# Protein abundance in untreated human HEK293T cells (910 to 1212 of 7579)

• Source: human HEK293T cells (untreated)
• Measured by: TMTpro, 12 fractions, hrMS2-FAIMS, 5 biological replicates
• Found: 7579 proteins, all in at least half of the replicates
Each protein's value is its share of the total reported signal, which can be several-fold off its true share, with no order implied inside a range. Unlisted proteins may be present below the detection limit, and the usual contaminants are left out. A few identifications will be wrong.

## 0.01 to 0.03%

• ABCF1
• ACO1
• ACO2
• ACTR3
• ADD1
• AFG3L2
• AGPS
• AKAP8
• AKAP8L
• AKR1B1
• ALDH18A1
• ALDH7A1
• ANP32A
• AP2A2
• APEH
• ARID1A
• ARPC2
• ASNS
• ATP6V1B2
• ATP6V1E1
• ATXN10
• BAG6
• BAIAP2L1
• BCCIP
• BLMH
• BOP1
• BPTF
• BRD8
• BTF3
• C9orf78
• CA2
• CAD
• CALD1
• CALU
• CAMSAP2
• CAT
• CBS
• CCDC6
• CDK12
• CEP135
• CETN2
• CHAF1B
• CHD7
• CHMP4B
• CIP2A
• CIT
• CKAP2
• CLASP1
• CNDP2
• CNOT1
• COPS4
• COX6B1
• CSTB
• CSTF2T
• CSTF3
• CTNND1
• CWC22
• DCXR
• DDX10
• DDX42
• DHFR
• DHX29
• DIAPH1
• DNTTIP2
• DOCK7
• DPYSL5
• DRG2
• DSN1
• DST
• DYNC1LI1
• EDC4
• EIF2AK2
• EIF2B1
• EIF3J
• EIF3M
• EIF4G3
• ELAVL1
• ENOPH1
• ETFB
• EXOSC9
• FANCI
• FBL
• FHL1
• FNBP4
• FTH1
• FTSJ3
• FUS
• GABARAPL2
• GAPVD1
• GAR1
• GDI1
• GEMIN4
• GFPT1
• GLUD1
• GNL2
• GNL3L
• GPATCH4
• GPKOW
• GPRASP2
• GPRIN1
• GRPEL1
• GSTM3
• GTF3C1
• GTPBP1
• H1-2
• H2BC26
• H4C1
• HECTD1
• HINT1
• HK1
• HLTF
• HMGN1
• HMGN5
• HNRNPUL2
• HPRT1
• HSDL2
• IARS2
• IDE
• IDH3A
• IKBKG
• IRF2BP1
• KHDRBS1
• KIF15
• KIF1B
• LIG1
• LRIF1
• LRRC40
• LRRC47
• LRRFIP1
• LSM14A
• LUZP1
• MAP3K7
• MAPKAPK2
• MCM2
• METAP2
• MIA3
• MIF
• MOV10
• MPP2
• MRPS23
• MYCBP2
• MYL6B
• NAA50
• NAMPT
• NANS
• NARS1
• NBN
• NDC80
• NDUFA8
• NEMF
• NFKB1
• NFRKB
• NHERF2
• NHLRC2
• NLE1
• NMT1
• NOL11
• NOL7
• NOL8
• NOP14
• NSD1
• NUDT5
• NUP214
• NUP54
• NUTF2
• OBI1
• OGT
• OXSR1
• PARN
• PBRM1
• PCBP1
• PDCD10
• PDIA6
• PEBP1
• PFDN2
• PFKM
• PGRMC1
• PHAX
• PHC2
• PHF10
• PHF14
• PIBF1
• PLAA
• PLCG1
• PLIN3
• PMVK
• POLB
• POLD1
• POLD3
• POLDIP3
• POLR3B
• POP1
• PPFIA1
• PPME1
• PPP2R1A
• PPP3CA
• PPP4R2
• PRDX5
• PREP
• PRKCSH
• PRMT5
• PRP4K
• PSIP1
• PSMC4
• PSMD4
• PSMD7
• PSMD8
• PTBP1
• PUS7
• RAB11FIP1
• RABGGTB
• RAI14
• RALY
• RBBP5
• RBM15
• RBM19
• REXO4
• RIOK1
• ROCK1
• RPL17
• RPL18A
• RPL27
• RPL31
• RPL39P5
• RPL9
• RPN1
• RPRD2
• RPS13
• RPS17
• RPS25
• RPS7
• RRM2
• RSF1
• RUFY1
• SAMHD1
• SARS1
• SCAF8
• SDHB
• SEPTIN11
• SET
• SETD2
• SH3GLB2
• SHMT2
• SHTN1
• SIRT1
• SKIC8
• SMARCA4
• SMARCC2
• SNRPA1
• SPTBN2
• SRI
• SRP14
• SRPK1
• STAT3
• STAU2
• STUB1
• SUGP1
• SUGT1
• SYNRG
• TBCD
• TFIP11
• THOP1
• TIMELESS
• TLE4
• TMEM109
• TNIK
• TNRC6B
• TPP2
• TRA2B
• TRAP1
• TRMT6
• TRRAP
• TTK
• UBE2M
• UBR5
• UBXN1
• UGP2
• UHRF1
• UMPS
• UNC45A
• USP22
• USP36
• UTRN
• VAT1
• VBP1
• VPS13A
• VPS13C
• VPS29
• VPS33B
• WASHC2A
• WDR11
• WDR43
• WDR6
• WDR75
• WIZ
• WNK1
• YEATS4
• YTHDF2
• YTHDF3
• ZC3H13
• ZCCHC8
• ZNF280C
• ZNF330